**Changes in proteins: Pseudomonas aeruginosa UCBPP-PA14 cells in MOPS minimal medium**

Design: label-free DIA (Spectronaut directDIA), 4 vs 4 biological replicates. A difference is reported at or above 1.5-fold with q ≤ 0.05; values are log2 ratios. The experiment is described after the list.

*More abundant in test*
- PA14_27120, Uncharacterized protein: +6.5, 4/4 agree, q=4e-05
- PA14_18810, HOASN domain-containing protein: +5.4, 4/4 agree, q=0.04
- PA14_39360, Putative sigma-54 dependent transcriptional regulator: +5.1, 4/4 agree, q=0.0002
- acoR, Transcriptional regulator AcoR: +4.5, 4/4 agree, q=0.001
- PA14_18860, Methyltranfer_dom domain-containing protein: +4.4, 4/4 agree, q=0.0002
- PA14_68510, Putative acyl-CoA dehydrogenase: +4.1, 4/4 agree, q=0.002
- PA14_26060, Uncharacterized protein: +4.0, 4/4 agree, q=0.02
- acsL, Putative acetyl-coa synthetase: +3.8, 4/4 agree, q=0.0002
- PA14_38880, Pentapeptide repeat-containing protein: +3.7, 4/4 agree, q=0.02
- PA14_18820, HOASN domain-containing protein: +3.6, 4/4 agree, q=4e-05
- PA14_12640, Uncharacterized protein: +3.5, 4/4 agree, q=0.004
- acsA, Acetyl-coenzyme A synthetase: +3.3, 4/4 agree, q=3e-05
- mltB1, Soluble and membrane-bound lytic transglycosylase: +3.2, 4/4 agree, q=0.03
- PA14_09660, Putative AMP-binding enzyme: +3.2, 4/4 agree, q=0.0006
- PA14_51120, Probable acyl-CoA dehydrogenase: +2.8, 4/4 agree, q=0.0007
- PA14_54240, Uncharacterized protein: +2.8, 4/4 agree, q=4e-05
- PA14_09610, Lactamase_B domain-containing protein: +2.8, 4/4 agree, q=2e-05
- exaB, Cytochrome c550: +2.8, 4/4 agree, q=0.003
- PA14_14060, Putative long-chain-fatty-acid-CoA ligase: +2.7, 4/4 agree, q=5e-05
- PA14_52910, MaoC_dehydrat_N domain-containing protein: +2.6, 4/4 agree, q=0.005
- PA14_04210, Putative amino acid transporter: +2.6, 4/4 agree, q=0.008
- exaA, PQQ-linked alcohol dehydrogenase: +2.6, 4/4 agree, q=0.0004
- thiC, Phosphomethylpyrimidine synthase: +2.6, 4/4 agree, q=0.008
- psecoA, Putative coenzyme A transferase: +2.6, 4/4 agree, q=0.008
- coxG, Cytochrome c oxidase assembly protein CtaG: +2.5, 4/4 agree, q=0.007
- yjcH, Putative membrane protein: +2.4, 4/4 agree, q=0.0002
- PA14_50810, Probable outer membrane protein: +2.4, 4/4 agree, q=0.02
- capB, Cold acclimation protein B: +2.4, 4/4 agree, q=2e-05
- mgtA, Magnesium-transporting ATPase, P-type 1: +2.4, 4/4 agree, q=0.05
- yjcG, Putative sodium/proline:solute symporter: +2.3, 4/4 agree, q=7e-05
- PA14_34030, Type VI secretion system tube protein Hcp: +2.3, 4/4 agree, q=0.002
- bioB, Biotin synthase: +2.3, 4/4 agree, q=0.0007
- PA14_70290, Putative transcriptional regulator: +2.3, 4/4 agree, q=0.0001
- dsbC, Thiol:disulfide interchange protein: +2.3, 4/4 agree, q=0.01
- nirE, Uroporphyrinogen-III C-methyltransferase: +2.3, 4/4 agree, q=0.03
- gabP, Gamma-aminobutyrate permease: +2.2, 4/4 agree, q=0.04
- PA14_46820, DUF899 domain-containing protein: +2.1, 4/4 agree, q=0.02
- ygiR, UPF0313 protein PA14_65080: +2.1, 4/4 agree, q=0.03
- PA14_38750, Putative iron-containing alcohol dehydrogenase: +2.1, 4/4 agree, q=0.03
- pqqC, Pyrroloquinoline-quinone synthase: +2.1, 4/4 agree, q=0.0004
- PA14_68530, Putative 3-hydroxyacyl-CoA dehydrogenase, NAD binding domain: +2.0, 4/4 agree, q=0.001
- mdcA, Malonate decarboxylase alpha subunit: +2.0, 4/4 agree, q=0.02
- PA14_25140, Uncharacterized protein: +2.0, 4/4 agree, q=0.01
- mucK, Cis,cis-muconate transporter MucK: +2.0, 4/4 agree, q=0.006
- PA14_21920, Putative permease of ABC transporter: +1.9, 4/4 agree, q=0.01
- PA14_53390, DegV domain-containing protein: +1.9, 4/4 agree, q=0.02
- PA14_60930, YbdD/YjiX family protein: +1.9, 4/4 agree, q=0.02
- PA14_43610, Putative AMP-binding protein: +1.9, 4/4 agree, q=0.008
- PA14_33430, Putative pirin-related protein: +1.8, 4/4 agree, q=0.02
- PA14_57640, Tetratricopeptide repeat protein: +1.8, 4/4 agree, q=0.02
- PA14_70780, Putative peptidase: +1.8, 4/4 agree, q=0.05
- PA14_49990, Transcriptional regulator SutA RNAP-binding domain-containing protein: +1.8, 4/4 agree, q=0.002
- tex, Putative transcriptional accessory protein: +1.7, 4/4 agree, q=0.008
- rmd, Oxidoreductase Rmd: +1.7, 4/4 agree, q=0.0007
- wbpX, Glycosyltransferase WbpX: +1.7, 4/4 agree, q=0.006
- PA14_55750, Putative chemotaxis transducer: +1.6, 4/4 agree, q=4e-05
- queE, 7-carboxy-7-deazaguanine synthase: +1.6, 4/4 agree, q=0.03
- PA14_11830, Probable transcriptional regulator: +1.6, 4/4 agree, q=4e-05
- PA14_68490, Putative thioesterase: +1.5, 4/4 agree, q=0.001
- PA14_22370, Putative signal-transduction protein: +1.5, 4/4 agree, q=0.0001
- citA, Citrate transporter: +1.5, 4/4 agree, q=0.005
- bioC, Malonyl-[acyl-carrier protein] O-methyltransferase: +1.5, 4/4 agree, q=0.002
- opdQ, Putative outer membrane porin: +1.5, 4/4 agree, q=0.0001
- PA14_07060, Metallophos domain-containing protein: +1.5, 4/4 agree, q=0.04
- PA14_22190, Uncharacterized protein: +1.5, 4/4 agree, q=0.04
- yhdG, tRNA-dihydrouridine synthase B: +1.4, 4/4 agree, q=0.04
- PA14_22380, Putative nuclease: +1.4, 4/4 agree, q=0.0006
- PA14_48800, Putative lipoprotein: +1.4, 4/4 agree, q=0.02
- PA14_52900, Probable acyl-CoA dehydrogenase: +1.4, 4/4 agree, q=0.006
- PA14_24310, Putative BNR/Asp-box repeat protein: +1.4, 4/4 agree, q=0.001
- PA14_45850, Inner membrane protein: +1.4, 4/4 agree, q=0.03
- PA14_27470, Putative zinc carboxypeptidase: +1.4, 4/4 agree, q=0.001
- PA14_16410, Putative MFS transporter: +1.4, 4/4 agree, q=0.004
- PA14_13090, Probable 3-ketoacyl-CoA thiolase: +1.3, 4/4 agree, q=0.0002
- PA14_38140, Putative glutamine synthetase: +1.3, 4/4 agree, q=0.0002
- PA14_33780, Putative transmembrane sensor: +1.3, 4/4 agree, q=0.03
- PA14_38970, Histidine kinase: +1.3, 4/4 agree, q=0.008
- PA14_40780, DUF934 domain-containing protein: +1.3, 4/4 agree, q=0.03
- PA14_18070, Putative periplasmic metal-binding protein: +1.3, 4/4 agree, q=0.01
- exaC, NAD+ dependent acetaldehyde dehydrogenase: +1.2, 4/4 agree, q=0.0002
- mdcD, Malonate decarboxylase beta subunit: +1.2, 4/4 agree, q=0.01
- PA14_06580, Pyrroloquinoline quinone biosynthesis protein PqqE: +1.2, 4/4 agree, q=0.02
- gapA, Glyceraldehyde-3-phosphate dehydrogenase: +1.2, 4/4 agree, q=0.0005
- PA14_03560, Secreted protein: +1.2, 4/4 agree, q=0.006
- gmd, GDP-mannose 4,6-dehydratase: +1.2, 4/4 agree, q=0.0008
- PA14_53860, VOC domain-containing protein: +1.2, 4/4 agree, q=0.03
- PA14_04220, Putative binding protein component of ABC transporter: +1.2, 4/4 agree, q=0.0005
- pqqB, Coenzyme PQQ synthesis protein B: +1.2, 4/4 agree, q=0.0001
- PA14_46770, YCII domain-containing protein: +1.2, 4/4 agree, q=0.005
- wbpW, Mannose-1-phosphate guanylyltransferase: +1.1, 4/4 agree, q=0.0007
- wzm, Transport permease protein: +1.1, 4/4 agree, q=0.03
- PA14_31500, Putative acyl-coenzyme A synthetases/AMP-(Fatty) acid ligases: +1.1, 4/4 agree, q=0.03
- PA14_11810, Putative aldehyde dehydrogenase: +1.1, 4/4 agree, q=0.01
- spuA, Glutamine amidotransferase: +1.1, 4/4 agree, q=0.002
- slyD, Peptidyl-prolyl cis-trans isomerase: +1.1, 4/4 agree, q=0.03
- PA14_10950, 4HBT domain-containing protein: +1.1, 4/4 agree, q=0.002
- PA14_24330, Putative export protein: +1.1, 4/4 agree, q=8e-05
- PA14_58690, DUF1631 domain-containing protein: +1.1, 4/4 agree, q=0.009
- fis, DNA-binding protein Fis: +1.1, 4/4 agree, q=0.002
- ccmC, Heme exporter protein C: +1.1, 4/4 agree, q=0.01
- gntK, Gluconokinase: +1.1, 4/4 agree, q=0.002
- cysI, Sulfite reductase: +1.0, 4/4 agree, q=0.001
- aphA, Acetylpolyamine aminohydrolase: +1.0, 4/4 agree, q=0.008
- mltD, Membrane-bound lytic murein transglycosylase D: +1.0, 4/4 agree, q=0.002
- pqqE, PqqA peptide cyclase: +1.0, 4/4 agree, q=0.01
- oadA, Putative transcarboxylase subunit: +1.0, 4/4 agree, q=0.0001
- PA14_06640, Putative acyl-CoA dehydrogenase: +1.0, 4/4 agree, q=0.002
- PA14_55930, Putative pilus assembly protein: +1.0, 4/4 agree, q=0.02
- PA14_44570, Putative short-chain dehydrogenase: +1.0, 4/4 agree, q=0.05
- cobC, Putative alpha-ribazole-5'-phosphate phosphatase: +1.0, 4/4 agree, q=0.03
- PA14_72770, DUF3301 domain-containing protein: +1.0, 4/4 agree, q=0.04
- thiG, Thiazole synthase: +1.0, 4/4 agree, q=0.003
- PA14_37130, Fatty acid hydroxylase domain-containing protein: +0.9, 4/4 agree, q=0.004
- PA14_34020, GPW_gp25 domain-containing protein: +0.9, 4/4 agree, q=0.05
- miaB, tRNA-2-methylthio-N(6)-dimethylallyladenosine synthase: +0.9, 4/4 agree, q=0.006
- PA14_49410, Probable cold-shock protein: +0.9, 4/4 agree, q=0.005
- PA14_25060, F0F1-type ATP synthase subunit beta: +0.9, 4/4 agree, q=0.005
- PA14_15840, YkuD domain-containing protein: +0.9, 4/4 agree, q=0.003
- PA14_72930, Tim44 domain-containing protein: +0.9, 4/4 agree, q=0.002
- PA14_30590, Putative outer membrane receptor protein: +0.8, 4/4 agree, q=0.04
- leuA, 2-isopropylmalate synthase: +0.8, 4/4 agree, q=0.001
- PA14_55810, Putative two-component response regulator: +0.8, 4/4 agree, q=0.02
- PA14_36100, Putative pyridoxal phosphate biosynthesis protein: +0.8, 4/4 agree, q=0.03
- oruR, Transcriptional regulator OruR: +0.8, 4/4 agree, q=0.05
- attL, Putative alcohol dehydrogenase, iron-containing: +0.8, 4/4 agree, q=0.001
- PA14_56360, RHH_4 domain-containing protein: +0.7, 4/4 agree, q=0.05
- dmsR, Putative two-component response regulator: +0.7, 4/4 agree, q=0.04
- PA14_11790, Putative amino acid transporter: +0.7, 4/4 agree, q=0.008
- ybiT, Putative ATP-binding component of ABC transporter: +0.7, 4/4 agree, q=0.04
- PA14_42200, RraB domain-containing protein: +0.7, 4/4 agree, q=0.01
- PA14_11280, Putative lipoprotein: +0.7, 4/4 agree, q=0.03
- PA14_41270, Histidine kinase: +0.7, 4/4 agree, q=0.03
- PA14_72810, Putative acyl-CoA thioester hydrolase: +0.7, 4/4 agree, q=0.04
- mtlE, Putative binding protein component of ABC maltose/mannitol transporter: +0.7, 4/4 agree, q=0.03
- cspB, Putative major cold shock protein: +0.7, 4/4 agree, q=0.02
- PA14_69980, Putative transcriptional regulator: +0.7, 4/4 agree, q=0.001
- PA14_24180, Chromosome partitioning protein ParA: +0.7, 4/4 agree, q=0.02
- psfA, Putative glutathione S-transferase: +0.7, 4/4 agree, q=0.03
- hupA, Putative DNA-binding protein HU family: +0.7, 4/4 agree, q=0.02
- PA14_70590, Helicase: +0.6, 4/4 agree, q=0.01
- PA14_16020, Bacteriophage N4 adsorption protein B: +0.6, 4/4 agree, q=0.006
- PA14_67840, Putative ABC-type amino acid transporter: +0.6, 4/4 agree, q=0.04
- PA14_13110, Probable medium-chain acyl-CoA ligase: +0.6, 4/4 agree, q=0.01
- ttcA, tRNA-cytidine(32) 2-sulfurtransferase: +0.6, 4/4 agree, q=0.02
- PA14_41800, Putative transcriptional regulator: +0.6, 4/4 agree, q=0.0009
- PA14_68090, Putative amino acid ABC transporter, permease protein: +0.6, 4/4 agree, q=0.02
- PA14_37150, SnoaL-like domain-containing protein: +0.6, 4/4 agree, q=0.02
- pvdS, Sigma factor PvdS: +0.6, 4/4 agree, q=0.01
- cspD, Cold shock-like protein CspD: +0.6, 4/4 agree, q=0.04
- phnX, Phosphonoacetaldehyde hydrolase: +0.6, 4/4 agree, q=0.04
- ilvI, Acetolactate synthase: +0.6, 4/4 agree, q=0.003
- lipA, Lipoyl synthase: +0.6, 4/4 agree, q=0.02
- moaA2, GTP 3',8-cyclase: +0.6, 4/4 agree, q=0.01

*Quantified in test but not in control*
- PA14_39240, Heme utilization protein: 4/4 replicates
- PA14_41790, DUF6160 domain-containing protein: 4/4 replicates
- PA14_55760, Beta-ketoadipyl CoA thiolase: 4/4 replicates
- PA14_04680, Putative phosphate acyltransferase: 4/4 replicates
- panD, Aspartate 1-decarboxylase: 4/4 replicates
- PA14_10940, Putative transcriptional regulator, AraC family: 4/4 replicates
- PA14_18830, Adenylosuccinate lyase: 4/4 replicates
- PA14_33870, DUF1654 domain-containing protein: 4/4 replicates
- PA14_03380, Uncharacterized protein: 4/4 replicates
- lipC, Lipase LipC: 4/4 replicates
- PA14_50650, N-acetyltransferase domain-containing protein: 4/4 replicates
- PA14_54820, Murein L,D-transpeptidase catalytic domain family protein: 4/4 replicates
- PA14_39990, Putative desaturase: 4/4 replicates
- PA14_26050, Putative xanthine/uracil permease: 4/4 replicates
- cyoE1, Protoheme IX farnesyltransferase 1: 4/4 replicates
- PA14_60900, Uncharacterized protein: 4/4 replicates
- PA14_63130, DUF155 domain-containing protein: 4/4 replicates
- yeaS, Putative transmembrane protein: 4/4 replicates
- PA14_52850, Probable acyl-CoA lyase beta chain: 4/4 replicates
- PA14_09750, Putative oxidoreductase: 4/4 replicates
- PA14_36120, Putative MFS transporter: 4/4 replicates
- PA14_43730, DUF3859 domain-containing protein: 4/4 replicates
- PA14_71850, cyclic-guanylate-specific phosphodiesterase: 4/4 replicates
- PA14_48150, QslA_E domain-containing protein: 4/4 replicates
- mexE, Putative RND efflux membrane fusion protein: 4/4 replicates

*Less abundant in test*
- PA14_54830, Putative transferase: -6.3, 3/3 agree, q=0.04
- nirB, Assimilatory nitrite reductase large subunit: -3.9, 4/4 agree, q=0.0001
- rhlA, Rhamnosyltransferase chain A: -3.8, 4/4 agree, q=0.006
- PA14_36560, DUF3509 domain-containing protein: -3.2, 4/4 agree, q=0.005
- PA14_58010, Tetratricopeptide repeat protein: -2.9, 2/2 agree, q=0.03
- PA14_40560, DUF3509 domain-containing protein: -2.9, 4/4 agree, q=0.0003
- flhF, Flagella-associated GTP-binding protein: -2.7, 3/3 agree, q=0.002
- fleR, Two-component response regulator: -2.2, 4/4 agree, q=0.03
- paaH, Putative 3-hydroxyacyl-CoA dehydrogenase: -2.1, 4/4 agree, q=0.002
- gbdR, HTH-type transcriptional regulator GbdR: -1.9, 4/4 agree, q=0.006
- PA14_20510, Teneurin-like YD-shell domain-containing protein: -1.9, 4/4 agree, q=0.0005
- PA14_72060, YjiS-like domain-containing protein: -1.8, 4/4 agree, q=0.02
- PA14_37550, Putative ring-hydroxylating dioxygenase small subunit: -1.8, 4/4 agree, q=0.02
- oprL, Peptidoglycan-associated protein: -1.7, 4/4 agree, q=0.001
- PA14_31450, Uncharacterized protein: -1.7, 3/3 agree, q=0.01
- bfrB, Bacterioferritin: -1.6, 4/4 agree, q=0.0002
- oprF, Major porin and structural outer membrane porin OprF: -1.6, 4/4 agree, q=7e-05
- nirD, Assimilatory nitrite reductase small subunit: -1.6, 4/4 agree, q=0.007
- rhlC, Rhamnosyltransferase 2: -1.6, 4/4 agree, q=4e-05
- PA14_32190, Putative transcriptional regulator: -1.5, 4/4 agree, q=0.02
- PA14_45180, Putative oxidoreductase: -1.5, 4/4 agree, q=0.03
- PA14_07430, Peptidase M60 domain-containing protein: -1.4, 4/4 agree, q=0.03
- fliC, Flagellin: -1.4, 4/4 agree, q=0.0001
- fecR, Putative transmembrane sensor protein, FecR: -1.4, 3/3 agree, q=0.03
- dctA2, C4-dicarboxylate transport protein 2: -1.4, 4/4 agree, q=0.002
- PA14_37745, Probable carbamoyl transferase: -1.3, 4/4 agree, q=0.04
- PA14_42140, Putative transglutaminase-like domain protein: -1.3, 4/4 agree, q=5e-05
- PA14_33290, Bro-N domain-containing protein: -1.2, 4/4 agree, q=0.001
- flgH, Flagellar L-ring protein: -1.1, 4/4 agree, q=0.005
- glnA, Glutamine synthetase: -1.1, 4/4 agree, q=0.002
- PA14_06230, Putative cytosine/uracil/thiamine/allantoin permeases: -1.1, 4/4 agree, q=0.003
- PA14_44540, HTH tetR-type domain-containing protein: -1.1, 4/4 agree, q=0.009
- PA14_68720, 4HBT domain-containing protein: -1.1, 4/4 agree, q=0.03
- lasA, Protease LasA: -1.1, 4/4 agree, q=0.02
- apeB, Probable M18 family aminopeptidase 2: -1.0, 4/4 agree, q=0.0007
- rhlR, Acylhomoserine lactone dependent transcriptional regulator: -1.0, 4/4 agree, q=0.0001
- PA14_30580, Putative transcriptional regulator, LuxR family: -1.0, 4/4 agree, q=0.006
- PA14_29390, Phage_base_V domain-containing protein: -1.0, 4/4 agree, q=0.04
- PA14_01810, 2-oxoglutarate dioxygenase (ethylene-forming): -0.9, 4/4 agree, q=0.03
- glpD, Glycerol-3-phosphate dehydrogenase: -0.9, 4/4 agree, q=0.009
- PA14_01670, Putative ATP-binding component of ABC transporter: -0.9, 4/4 agree, q=0.02
- poxB, Pyruvate dehydrogenase (Cytochrome): -0.8, 4/4 agree, q=0.04
- flgI, Flagellar P-ring protein: -0.8, 4/4 agree, q=0.005
- PA14_44240, Putative glutamine synthetase: -0.8, 4/4 agree, q=0.05
- PA14_24940, Putative oxidase: -0.8, 4/4 agree, q=0.05
- PA14_54640, Probable enoyl-CoA hydratase/isomerase: -0.7, 4/4 agree, q=0.02
- katE, Catalase: -0.7, 4/4 agree, q=0.0009
- ureE, Urease accessory protein UreE: -0.7, 4/4 agree, q=0.002
- PA14_36520, Hemerythrin domain-containing protein: -0.7, 4/4 agree, q=0.004
- nasT, Response regulator NasT: -0.7, 4/4 agree, q=0.002
- fliF, Flagellar M-ring protein: -0.7, 4/4 agree, q=0.02
- flgE, Flagellar hook protein FlgE: -0.6, 4/4 agree, q=0.005
- hemB, Delta-aminolevulinic acid dehydratase: -0.6, 4/4 agree, q=0.009
- PA14_61870, Dipeptidase: -0.6, 4/4 agree, q=0.04
- PA14_36870, Putative short-chain dehydrogenase: -0.6, 4/4 agree, q=0.001
- glgE, Alpha-1,4-glucan:maltose-1-phosphate maltosyltransferase: -0.6, 4/4 agree, q=0.003

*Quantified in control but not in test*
- ynfM, Putative MFS transporter: 4/4 replicates

The comparison: transition to carbon starvation (immediately after switch) vs 48 h nitrogen starvation. Pseudomonas aeruginosa UCBPP-PA14 cells that had been starved of nitrogen for 48 hours in succinate-containing minimal medium were moved into minimal medium with ammonium but no carbon source. They were sampled directly after this switch and compared with the nitrogen-starved cells. The shift restores a nitrogen source while removing the external carbon and energy supply.

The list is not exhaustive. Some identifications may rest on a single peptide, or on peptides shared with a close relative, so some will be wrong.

Assimilatory nitrite reductase subunits (NirB, NirD) and the regulator NasT are lower after the switch, as expected once ammonium is available. Acetyl-CoA synthetases (AcsA, AcsL) and the acetoin regulator AcoR rise sharply. Several rhamnolipid and quorum-sensing proteins (RhlA, RhlC, RhlR) and flagellar proteins (FliC, FlhF, FlgH, FlgI) decrease.